# Growth/differentiation factor 3 (Gdf3), Mus musculus

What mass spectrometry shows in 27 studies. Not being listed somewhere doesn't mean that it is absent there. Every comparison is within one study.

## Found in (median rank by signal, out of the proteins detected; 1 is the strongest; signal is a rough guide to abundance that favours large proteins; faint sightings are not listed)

- pluripotent stem cells	#1800 of 7000 (1 study)
- embryonic stem cells	#2600 of 4900 (19 studies, middle half 1900 to 3100)
- IMG microglial cells	#3300 of 7700 (2 studies, 3100 to 3500)
- CGR8 cells	#2900 of 6000 (1 study)

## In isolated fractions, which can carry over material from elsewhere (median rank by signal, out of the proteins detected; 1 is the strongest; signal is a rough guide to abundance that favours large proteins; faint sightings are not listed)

- pluripotent stem cells, chromatin	#1200 of 5600 (1 study)

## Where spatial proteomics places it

- endoplasmic reticulum and golgi apparatus (UniProt gives secreted and cytoplasm)	E14TG2a cells

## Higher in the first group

- 2i + LIF medium vs serum + LIF medium, in 46C mouse embryonic stem cells: 2.5-fold (n=2)

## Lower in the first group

- 72 h of epiblast-like cell induction vs untreated, in mouse embryonic stem cells (E14TG2a) differentiated towards epiblast-like cells: 1.6-fold (n=4)
- serum/LIF steady state vs 2iL ground state, in mouse E14Tg2a embryonic stem cells: 1.8-fold (n=3)
- CHIR99021 only (PD0325901 withdrawn) for 3 days vs 2iL, in mouse E14Tg2a embryonic stem cells: 1.6-fold (n=3)
- XO vs XX wild type, in female 1.8 XX mouse embryonic stem cells: 1.5-fold (n=6)
- NOD vs B6 strain background, in mouse embryonic stem cell lines cultured in 2i medium without feeders: 1.4-fold (n=9)
- hypoxia (2% O2, 48 h) vs normoxia (20% O2), in mouse E14 embryonic stem cells cultured without feeders: 2-fold (n=2)
- 96 h vs 0 h, in mouse embryonic stem cell-derived gastruloids: quantified only in 0 h (n=3)
- 120 h vs 0 h, in mouse embryonic stem cell-derived gastruloids: quantified only in 0 h (n=3)
- LPS (24 h) vs untreated, in wild type cells, in immortalized adult-derived mouse microglial (IMG) cells: 2.4-fold (n=3)
- LPS (24 h) vs untreated, in Kdm5b knockout cells, in immortalized adult-derived mouse microglial (IMG) cells: 2.3-fold (n=3)
- Kdm5b knockout pool vs wild type, both with 50 mM ethanol for 24 h, in immortalized adult-derived mouse microglial (IMG) cells: 1.9-fold (n=3)